**NCU08300 Uncharacterized protein, Neurospora crassa**

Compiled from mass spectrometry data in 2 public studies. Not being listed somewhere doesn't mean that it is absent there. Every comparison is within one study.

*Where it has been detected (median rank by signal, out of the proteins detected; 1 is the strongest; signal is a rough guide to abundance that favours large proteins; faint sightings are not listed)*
mycelium	no. 2200 of 3600 (1 study)
cultured cells	no. 2300 of 3600 (1 study)
conidia	no. 2400 of 3600 (1 study)